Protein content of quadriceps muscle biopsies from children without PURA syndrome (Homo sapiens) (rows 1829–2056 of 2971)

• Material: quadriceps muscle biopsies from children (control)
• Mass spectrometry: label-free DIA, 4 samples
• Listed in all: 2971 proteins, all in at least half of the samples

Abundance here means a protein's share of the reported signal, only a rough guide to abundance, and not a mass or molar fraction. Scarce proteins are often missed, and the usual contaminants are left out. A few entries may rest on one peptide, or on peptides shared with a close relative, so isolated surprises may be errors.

gene	protein_id	protein_name	share (ppm)	detected_in
LEMD2	Q8NC56	LEM domain-containing protein 2	6.3	4/4
MRPL50	Q8N5N7	Large ribosomal subunit protein mL50	6.3	3/4
CHMP1A	Q9HD42	Charged multivesicular body protein 1a	6.2	4/4
PSMD6	Q15008	26S proteasome non-ATPase regulatory subunit 6	6.2	4/4
IGLV2-14	P01704	Immunoglobulin lambda variable 2-14	6.2	2/4
DDX6	P26196	Probable ATP-dependent RNA helicase DDX6	6.2	4/4
UBXN1	Q04323	UBX domain-containing protein 1	6.2	4/4
ELN	P15502	Elastin	6.2	4/4
MVP	Q14764	Major vault protein	6.2	4/4
EIF3D	O15371	Eukaryotic translation initiation factor 3 subunit D	6.2	4/4
PGM2	Q96G03	Phosphopentomutase	6.2	2/4
DEPTOR	Q8TB45	DEP domain-containing mTOR-interacting protein	6.2	4/4
CHMP2A	O43633	Charged multivesicular body protein 2a	6.1	4/4
FUCA1	P04066	Tissue alpha-L-fucosidase	6.1	4/4
SEC31A	O94979	Protein transport protein Sec31A	6.1	4/4
MYL5	Q02045	Myosin light chain 5	6.1	4/4
RBP1	P09455	Retinol-binding protein 1	6.1	3/4
RTN3	O95197	Reticulon-3	6.1	4/4
ACAA1	P09110	3-ketoacyl-CoA thiolase, peroxisomal	6.1	4/4
PHYH	O14832	Phytanoyl-CoA dioxygenase, peroxisomal	6.1	3/4
PRPF19	Q9UMS4	Pre-mRNA-processing factor 19	6.1	4/4
NAPRT	Q6XQN6	Nicotinate phosphoribosyltransferase	6.1	4/4
MARS1	P56192	Methionine--tRNA ligase, cytoplasmic	6.1	4/4
GNG12	Q9UBI6	Guanine nucleotide-binding protein G(I)/G(S)/G(O) subunit gamma-12	6.1	4/4
PDK2	Q15119	[Pyruvate dehydrogenase (acetyl-transferring)] kinase isozyme 2, mitochondrial	6.1	4/4
USP9X	Q93008	Ubiquitin carboxyl-terminal hydrolase 9X	6.1	4/4
GMFG	O60234	Glia maturation factor gamma	6.1	4/4
ATP1B4	Q9UN42	Protein ATP1B4	6.1	4/4
DPP3	Q9NY33	Dipeptidyl peptidase 3	6.1	4/4
LSM12	Q3MHD2	Protein LSM12	6.1	4/4
CCDC124	Q96CT7	Coiled-coil domain-containing protein 124	6	4/4
CORO1B	Q9BR76	Coronin-1B	6	4/4
CD34	P28906	Hematopoietic progenitor cell antigen CD34	6	4/4
IBA57	Q5T440	Iron-sulfur cluster assembly factor IBA57, mitochondrial	6	3/4
RBFOX2/RBFOX1	O43251	RNA binding protein fox-1 homolog 2	6	4/4
ME2	P23368	NAD-dependent malic enzyme, mitochondrial	6	4/4
MTDH	Q86UE4	Protein LYRIC	6	4/4
PPP1R14C	Q8TAE6	Protein phosphatase 1 regulatory subunit 14C	6	2/4
AKAP12	Q02952	A-kinase anchor protein 12	6	4/4
ERH	P84090	Enhancer of rudimentary homolog	6	4/4
NAP1L1	P55209	Nucleosome assembly protein 1-like 1	6	4/4
VWA1	Q6PCB0	von Willebrand factor A domain-containing protein 1	5.9	4/4
LARS1	Q9P2J5	Leucine--tRNA ligase, cytoplasmic	5.9	4/4
ALPK3	Q96L96	Alpha-protein kinase 3	5.9	4/4
MRPL17	Q9NRX2	Large ribosomal subunit protein bL17m	5.9	3/4
TMX1	Q9H3N1	Thioredoxin-related transmembrane protein 1	5.9	3/4
FAM98B	Q52LJ0	Protein FAM98B	5.9	4/4
SCAMP4	Q969E2	Secretory carrier-associated membrane protein 4	5.9	3/4
AKT1S1	Q96B36	Proline-rich AKT1 substrate 1	5.9	3/4
SGTA	O43765	Small glutamine-rich tetratricopeptide repeat-containing protein alpha	5.9	4/4
GSTT1	P30711	Glutathione S-transferase theta-1	5.9	3/4
ARL8B	Q9NVJ2	ADP-ribosylation factor-like protein 8B	5.9	4/4
ARIH2	O95376	E3 ubiquitin-protein ligase ARIH2	5.9	4/4
MAPK3	P27361	Mitogen-activated protein kinase 3	5.9	4/4
JUP	P14923	Junction plakoglobin	5.8	4/4
PDIA4	P13667	Protein disulfide-isomerase A4	5.8	4/4
COX6A2	Q02221	Cytochrome c oxidase subunit 6A2, mitochondrial	5.8	3/4
PTCD3	Q96EY7	Small ribosomal subunit protein mS39	5.8	4/4
P4HA1	P13674	Prolyl 4-hydroxylase subunit alpha-1	5.8	3/4
B2M	P61769	Beta-2-microglobulin	5.8	4/4
TPD52L2	O43399	Tumor protein D54	5.8	4/4
TOR1AIP1	Q5JTV8	Torsin-1A-interacting protein 1	5.7	4/4
FTL	P02792	Ferritin light chain	5.7	4/4
EGFLAM	Q63HQ2	Pikachurin	5.7	4/4
SPCS2	Q15005	Signal peptidase complex subunit 2	5.7	4/4
PALM	O75781	Paralemmin-1	5.7	4/4
MAPRE1	Q15691	Microtubule-associated protein RP/EB family member 1	5.7	4/4
NLN	Q9BYT8	Neurolysin, mitochondrial	5.7	4/4
MRPL23	Q16540	Large ribosomal subunit protein uL23m	5.7	4/4
SORBS1	Q9BX66	Sorbin and SH3 domain-containing protein 1	5.7	4/4
MRPS24	Q96EL2	Small ribosomal subunit protein uS3m	5.7	4/4
RASA4	O43374	Ras GTPase-activating protein 4	5.6	3/4
DNAJB6	O75190	DnaJ homolog subfamily B member 6	5.6	4/4
GABARAPL2	P60520	Gamma-aminobutyric acid receptor-associated protein-like 2	5.6	4/4
SPCS3	P61009	Signal peptidase complex subunit 3	5.6	4/4
FKBP4	Q02790	Peptidyl-prolyl cis-trans isomerase FKBP4	5.6	4/4
CTSL	P07711	Procathepsin L	5.6	4/4
HPCAL1	P37235	Hippocalcin-like protein 1	5.6	4/4
S100A8	P05109	Protein S100-A8	5.6	4/4
AHCYL2	Q96HN2	Adenosylhomocysteinase 3	5.6	3/4
MOB2	Q70IA6	MOB kinase activator 2	5.6	4/4
CLNS1A	P54105	Methylosome subunit pICln	5.6	3/4
SPTA1	P02549	Spectrin alpha chain, erythrocytic 1	5.6	4/4
CDS2	O95674	Phosphatidate cytidylyltransferase 2	5.6	4/4
CSDE1	O75534	Cold shock domain-containing protein E1	5.6	4/4
HNRNPA0	Q13151	Heterogeneous nuclear ribonucleoprotein A0	5.6	4/4
ITIH4	Q14624	Inter-alpha-trypsin inhibitor heavy chain H4	5.6	4/4
SNRPA1	P09661	U2 small nuclear ribonucleoprotein A'	5.6	3/4
SORD	Q00796	Sorbitol dehydrogenase	5.6	4/4
OCIAD2	Q56VL3	OCIA domain-containing protein 2	5.5	2/4
MRPS34	P82930	Small ribosomal subunit protein mS34	5.5	4/4
SEC61G	P60059	Protein transport protein Sec61 subunit gamma	5.5	3/4
MAP2K3	P46734	Dual specificity mitogen-activated protein kinase kinase 3	5.5	4/4
DHX15	O43143	ATP-dependent RNA helicase DHX15	5.5	4/4
GATAD2A/GATAD2B	Q86YP4	Transcriptional repressor p66-alpha	5.5	2/4
COPZ1	P61923	Coatomer subunit zeta-1	5.5	4/4
EHBP1L1	Q8N3D4	EH domain-binding protein 1-like protein 1	5.5	4/4
VTA1	Q9NP79	Vacuolar protein sorting-associated protein VTA1 homolog	5.5	4/4
OSGEP	Q9NPF4	tRNA N6-adenosine threonylcarbamoyltransferase	5.5	4/4
C5	P01031	Complement C5	5.5	4/4
TMLHE	Q9NVH6	Trimethyllysine dioxygenase, mitochondrial	5.5	4/4
ATP2B2	Q01814	Plasma membrane calcium-transporting ATPase 2	5.5	4/4
HECTD1	Q9ULT8	E3 ubiquitin-protein ligase HECTD1	5.5	4/4
CNRIP1	Q96F85	CB1 cannabinoid receptor-interacting protein 1	5.4	4/4
ELAVL1	Q15717	ELAV-like protein 1	5.4	4/4
DCTN4	Q9UJW0	Dynactin subunit 4	5.4	4/4
STAT1	P42224	Signal transducer and activator of transcription 1-alpha/beta	5.4	4/4
PTRHD1	Q6GMV3	Putative peptidyl-tRNA hydrolase PTRHD1	5.4	4/4
SCRN3	Q0VDG4	Secernin-3	5.4	4/4
LRG1	P02750	Leucine-rich alpha-2-glycoprotein	5.4	4/4
NRP1	O14786	Neuropilin-1	5.4	4/4
PTBP1	P26599	Polypyrimidine tract-binding protein 1	5.4	4/4
LGALSL	Q3ZCW2	Galectin-related protein	5.4	4/4
PAICS	P22234	Bifunctional phosphoribosylaminoimidazole carboxylase/phosphoribosylaminoimidazole succinocarboxamide synthetase	5.4	4/4
MMUT	P22033	Methylmalonyl-CoA mutase, mitochondrial	5.4	4/4
GCLC	P48506	Glutamate--cysteine ligase catalytic subunit	5.3	4/4
ACSF2	Q96CM8	Medium-chain acyl-CoA ligase ACSF2, mitochondrial	5.3	4/4
SDR39U1	Q9NRG7	Epimerase family protein SDR39U1	5.3	4/4
MRPS2	Q9Y399	Small ribosomal subunit protein uS2m	5.3	4/4
CPPED1	Q9BRF8	Serine/threonine-protein phosphatase CPPED1	5.3	4/4
PNP	P00491	Purine nucleoside phosphorylase	5.3	4/4
PCCA	P05165	Propionyl-CoA carboxylase alpha chain, mitochondrial	5.3	4/4
TARDBP	Q13148	TAR DNA-binding protein 43	5.3	4/4
QKI	Q96PU8	KH domain-containing RNA-binding protein QKI	5.3	4/4
PBDC1	Q9BVG4	Protein PBDC1	5.3	3/4
SKIC8	Q9GZS3	Superkiller complex protein 8	5.3	4/4
UBE2R2	Q712K3	Ubiquitin-conjugating enzyme E2 R2	5.3	4/4
COPB1	P53618	Coatomer subunit beta	5.3	4/4
APPL1	Q9UKG1	DCC-interacting protein 13-alpha	5.2	4/4
ARHGDIB	P52566	Rho GDP-dissociation inhibitor 2	5.2	4/4
UBA3	Q8TBC4	NEDD8-activating enzyme E1 catalytic subunit	5.2	4/4
IST1	P53990	IST1 homolog	5.2	4/4
TACO1	Q9BSH4	Translational activator of cytochrome c oxidase 1	5.2	4/4
CAPRIN1	Q14444	Caprin-1	5.2	4/4
PPP1R2	P41236	Protein phosphatase inhibitor 2	5.2	4/4
UQCC2	Q9BRT2	Ubiquinol-cytochrome c reductase complex assembly factor 2	5.2	3/4
MYLK	Q15746	Myosin light chain kinase, smooth muscle	5.2	4/4
SEC61A1	P61619	Protein transport protein Sec61 subunit alpha isoform 1	5.2	4/4
KPNA6	O60684	Importin subunit alpha-7	5.2	4/4
SNX5	Q9Y5X3	Sorting nexin-5	5.1	3/4
MYH7B	A7E2Y1	Myosin-7B	5.1	4/4
PRXL2A	Q9BRX8	Peroxiredoxin-like 2A	5.1	4/4
EPB41	P11171	Protein 4.1	5.1	4/4
DYNC1LI1	Q9Y6G9	Cytoplasmic dynein 1 light intermediate chain 1	5.1	4/4
CSNK2A1/CSNK2A3	P68400	Casein kinase II subunit alpha	5.1	4/4
MRPL21	Q7Z2W9	Large ribosomal subunit protein bL21m	5.1	4/4
SEC13	P55735	Protein SEC13 homolog	5.1	4/4
PODN	Q7Z5L7	Podocan	5.1	4/4
PCYT2	Q99447	Ethanolamine-phosphate cytidylyltransferase	5.1	4/4
EPN1	Q9Y6I3	Epsin-1	5.1	4/4
PPP5C	P53041	Serine/threonine-protein phosphatase 5	5.1	4/4
HDAC2	Q92769	Histone deacetylase 2	5.1	4/4
SURF1	Q15526	Surfeit locus protein 1	5	4/4
DCAF7	P61962	DDB1- and CUL4-associated factor 7	5	3/4
DYNC1LI2	O43237	Cytoplasmic dynein 1 light intermediate chain 2	5	4/4
GALK1	P51570	Galactokinase	5	4/4
IFITM1/IFITM3/IFITM2	P13164	Interferon-induced transmembrane protein 1	5	3/4
NUCKS1	Q9H1E3	Nuclear ubiquitous casein and cyclin-dependent kinase substrate 1	5	4/4
AKT2	P31751	RAC-beta serine/threonine-protein kinase	5	4/4
SUOX	P51687	Sulfite oxidase, mitochondrial	5	4/4
HLA-DRA	P01903	HLA class II histocompatibility antigen, DR alpha chain	5	4/4
HTRA2	O43464	Serine protease HTRA2, mitochondrial	5	3/4
MRPS23	Q9Y3D9	Small ribosomal subunit protein mS23	5	4/4
ATP6V1E1	P36543	V-type proton ATPase subunit E 1	5	4/4
PTER	Q96BW5	N-acetyltaurine hydrolase	4.9	4/4
LCMT1	Q9UIC8	Leucine carboxyl methyltransferase 1	4.9	4/4
TPP1	O14773	Tripeptidyl-peptidase 1	4.9	4/4
NME3	Q13232	Nucleoside diphosphate kinase 3	4.9	4/4
SLC25A24	Q6NUK1	Mitochondrial adenyl nucleotide antiporter SLC25A24	4.9	4/4
SLC27A1	Q6PCB7	Long-chain fatty acid transport protein 1	4.9	4/4
TMEM245	Q9H330	Transmembrane protein 245	4.9	4/4
PRUNE1	Q86TP1	Exopolyphosphatase PRUNE1	4.9	4/4
EFEMP1	Q12805	EGF-containing fibulin-like extracellular matrix protein 1	4.9	4/4
PURB	Q96QR8	Transcriptional regulator protein Pur-beta	4.9	4/4
ARF6	P62330	ADP-ribosylation factor 6	4.9	4/4
MRPL45	Q9BRJ2	Large ribosomal subunit protein mL45	4.9	4/4
NQO2	P16083	Ribosyldihydronicotinamide dehydrogenase [quinone]	4.9	3/4
FNTA	P49354	Protein farnesyltransferase/geranylgeranyltransferase type-1 subunit alpha	4.9	4/4
RWDD1	Q9H446	RWD domain-containing protein 1	4.9	3/4
ISLR	O14498	Immunoglobulin superfamily containing leucine-rich repeat protein	4.9	2/4
NAA50	Q9GZZ1	N-alpha-acetyltransferase 50	4.9	4/4
SLC29A1	Q99808	Equilibrative nucleoside transporter 1	4.9	4/4
OPLAH	O14841	5-oxoprolinase	4.9	4/4
CARS1	P49589	Cysteine--tRNA ligase, cytoplasmic	4.9	4/4
SRM	P19623	Spermidine synthase	4.9	4/4
NAXD	Q8IW45	ATP-dependent (S)-NAD(P)H-hydrate dehydratase	4.9	4/4
G3BP2	Q9UN86	Ras GTPase-activating protein-binding protein 2	4.9	4/4
API5	Q9BZZ5	Apoptosis inhibitor 5	4.9	4/4
KPNA1	P52294	Importin subunit alpha-5	4.8	4/4
IGLV6-57	P01721	Immunoglobulin lambda variable 6-57	4.8	2/4
SNX6	Q9UNH7	Sorting nexin-6	4.8	4/4
EIF3G	O75821	Eukaryotic translation initiation factor 3 subunit G	4.8	4/4
THBS4	P35443	Thrombospondin-4	4.8	4/4
STK38L	Q9Y2H1	Serine/threonine-protein kinase 38-like	4.8	4/4
SMIM20	Q8N5G0	Small integral membrane protein 20	4.8	4/4
TAPT1	Q6NXT6	Transmembrane anterior posterior transformation protein 1 homolog	4.8	3/4
ATL2	Q8NHH9	Atlastin-2	4.8	4/4
RPA1	P27694	Replication protein A 70 kDa DNA-binding subunit	4.8	4/4
SUGT1	Q9Y2Z0	Protein SGT1 homolog	4.8	3/4
SUN2	Q9UH99	SUN domain-containing protein 2	4.8	4/4
RHOG	P84095	Rho-related GTP-binding protein RhoG	4.8	4/4
BZW1	Q7L1Q6	eIF5-mimic protein 2	4.8	3/4
STRN3	Q13033	Striatin-3	4.7	4/4
MRPL40	Q9NQ50	Large ribosomal subunit protein mL40	4.7	4/4
ALYREF	Q86V81	THO complex subunit 4	4.7	4/4
CD44	P16070	CD44 antigen	4.7	4/4
BST2	Q10589	Bone marrow stromal antigen 2	4.7	4/4
PAIP1	Q9H074	Polyadenylate-binding protein-interacting protein 1	4.7	4/4
METAP2	P50579	Methionine aminopeptidase 2	4.7	4/4
SRP14	P37108	Signal recognition particle 14 kDa protein	4.7	4/4
LETM1	O95202	Mitochondrial proton/calcium exchanger protein	4.7	4/4
TACC2	O95359	Transforming acidic coiled-coil-containing protein 2	4.7	4/4
IGKV1D-33/IGKV1-33	P01593	Immunoglobulin kappa variable 1D-33	4.7	4/4
FASN	P49327	Fatty acid synthase	4.7	3/4
PGAM5	Q96HS1	Serine/threonine-protein phosphatase PGAM5, mitochondrial	4.7	3/4
TUBB3	Q13509	Tubulin beta-3 chain	4.6	4/4
RECQL	P46063	ATP-dependent DNA helicase Q1	4.6	4/4
SH3PXD2B	A1X283	SH3 and PX domain-containing protein 2B	4.6	3/4
VBP1	P61758	Prefoldin subunit 3	4.6	4/4
SHMT2	P34897	Serine hydroxymethyltransferase, mitochondrial	4.6	4/4
SCFD1	Q8WVM8	Sec1 family domain-containing protein 1	4.6	4/4
NUDT16	Q96DE0	U8 snoRNA-decapping enzyme	4.6	4/4
LACTB2	Q53H82	Endoribonuclease LACTB2	4.6	4/4
ROCK2	O75116	Rho-associated protein kinase 2	4.6	4/4
SERPINF2	P08697	Alpha-2-antiplasmin	4.6	4/4
DIP2C	Q9Y2E4	Disco-interacting protein 2 homolog C	4.6	3/4
TMEM33	P57088	Transmembrane protein 33	4.6	4/4
NMT1	P30419	Glycylpeptide N-tetradecanoyltransferase 1	4.6	4/4